Small molecules identified in raw orange (Citrus sinensis)

Raw sweet orange was extracted and profiled by untargeted liquid chromatography with tandem mass spectrometry. Compounds were named by matching fragmentation spectra to public spectral libraries, within a broader survey of foods.

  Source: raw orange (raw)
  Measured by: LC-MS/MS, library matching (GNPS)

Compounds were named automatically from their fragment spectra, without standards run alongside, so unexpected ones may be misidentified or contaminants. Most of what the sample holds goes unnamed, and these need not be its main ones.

  6-Demethoxytangeretin
  Feruloylagmatine
  Feruloylputrescine
  Scutellarein tetramethyl ether
  Tetrahydroharman-3-carboxylic acid
  Tryptophan
  Tyrosine

6-Demethoxytangeretin and scutellarein tetramethyl ether are polymethoxylated flavones, a class characteristic of citrus peel and fruit. Feruloylputrescine and feruloylagmatine are hydroxycinnamic acid amides, and feruloylputrescine has been reported in orange tissues and juice. Tetrahydroharman-3-carboxylic acid is a tetrahydro-beta-carboline that occurs in fruit juices.